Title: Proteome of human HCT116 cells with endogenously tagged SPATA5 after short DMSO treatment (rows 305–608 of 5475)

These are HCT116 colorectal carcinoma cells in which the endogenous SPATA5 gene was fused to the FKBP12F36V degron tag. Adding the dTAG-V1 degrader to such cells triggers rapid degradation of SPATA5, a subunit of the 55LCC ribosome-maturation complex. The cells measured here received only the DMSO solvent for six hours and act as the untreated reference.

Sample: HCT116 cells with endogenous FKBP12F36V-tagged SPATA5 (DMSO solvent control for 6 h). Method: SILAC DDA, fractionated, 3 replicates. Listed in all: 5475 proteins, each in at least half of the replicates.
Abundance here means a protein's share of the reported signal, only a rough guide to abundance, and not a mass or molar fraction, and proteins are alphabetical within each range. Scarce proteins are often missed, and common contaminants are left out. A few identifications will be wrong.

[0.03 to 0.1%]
ABCE1; ACIN1; AFG3L2; AK2; ALDH1A3; ALDH2; ALYREF; ANP32B; ANXA11; AP2B1; APEX1; APRT.
ARCN1; ASS1; ATAD3B; ATP1B3; ATP2A2; ATP5PD; ATP5PO; ATP6V1A; ATXN2L; Mitochondrial dicarboxylate carrier (B4DLN1); BANF1; BAZ1A.
BCAP31; BCLAF1; BLVRB; BSG; C1QBP; CACYBP; CAD; CAPG; CAPNS1; CARS1; CBX3; CCDC124.
CD44; CDC37; CHD4; CKAP4; CKMT1A; CLIC1; COPA; COPB1; COTL1; COX5A; CPNE3; CSNK2A1/CSNK2A3.
CSTB; CTNNB1; CTNND1; CTTN; CYB5R3; CYC1; DARS1; DBN1; DCTN1; DCTPP1; DDB1; DDX1.
DDX17; DDX24; DDX46; DFFA; DHX30; DLAT; DLST; DNM1L; DNM2; DPYSL5; DSP; EEF1B2.
EEF1D; EIF2S1; EIF2S3/EIF2S3B; EIF3C/EIF3CL; EIF3F; EIF3I; EIF3L; EIF4A3; EIF4B; EIF4G2; EIF5B; ELOB.
EMD; EPHA2; EPPK1; ESD; ETFB; FABP5; FDXR; FEN1; FH; FTSJ3; GDA; GLG1.
GLO1; GLUD1/GLUD2; GMPS; GNL3; GSR; GSTO1; GTPBP4; H1-0; H2BC11; H3C15/H3-4/H3C1; HARS1; HDGF.
HEATR1; HMGB2; HMGN3; HNRNPF; HNRNPL; HSD17B4; HSPA6/HSPA7; HSPB1; IDE; ILF2; ISG15; ISYNA1.
ITGA3; ITGB1; ITGB4; ITPR3; JUP; KIF5B; KTN1; LARS1; LASP1; LIMA1; LRRC47; MACROH2A1.
MAGEB2; MAPRE1; MARS1; MCM2; MCM3; MCM4; MCM6; MCM7; MDH1; MIF; MKI67; MT-CO2.
MTHFD1L; MTHFD2; MVP; MYBBP1A; MYH14; MYL6; MYO1C; MYO6; MYOF; NAA15; NAMPT; NARS1.
NASP; NAT10; NDUFS1; NHERF1; NIFK; NOLC1; NOP2; NQO1; NSUN2; NUDT21; NUDT5; NUMA1.
NUP93; NUTF2; OAT; OCIAD1; PABPC4; PCBP1; PCBP2; PDIA6; PEBP1; PFKM; PGM1; PGRMC1.
PLS3; POR; PPL; PPM1G; PPP1CA; PRDX3; PRDX4; PSMA2; PSMA3; PSMA5; PSMA6; PSMB1.
PSMB2; PSMB3; PSMC2; PSMC3; PSMC4; PSMC5; PSMC6; PSMD13; PSMD7; PSME1; PTGES3; PUF60.
QARS1; RAB10; RAB11B; RAB1A; RAB7A; RAC1; RACK1; RAD23B; RANGAP1; RBBP4; RBM14; RBP1.
RCC1; RPL11; RPL12; RPL13A; RPL23; RPL23A; RPL24; RPL26; RPL27; RPL28; RPL32; RPL34.
RPL36; RPL8; RPLP1; RPN2; RPS11; RPS15; RPS15A; RPS16; RPS17; RPS19; RPS21; RPS25.
RPS28; RPS7; RRP12; RTCB; S100A11; SAFB; SARS1; SDHA; SEPTIN2; SEPTIN7; SERPINB5; SERPINH1.
SET/SETSIP; SF3A1; SF3B3; SLC1A5; SLC25A3; SLC25A5; SLC3A2; SND1; SNRNP70; SNRPA; SNRPD2; SNRPD3.
SNU13; SORD; SRP14; SRRT; SRSF2; SSB; SSBP1; SSRP1; ST13/ST13P5/ST13P4; STMN1; STOML2; STRAP.
SUPT16H; TARS1; TCOF1; TFRC; THOP1; TIMM44; TJP1; TMED10; TOMM70; TPD52L2; TPT1; TRIM25.
TRIM72; TSN; TTLL12; TXNRD1; U2AF2; UBE2N/UBE2NL; UQCRC2; UQCRFS1/UQCRFS1P1; USO1; USP5; USP7; VAPA.
WARS1; XPO1; YWHAH; YWHAQ.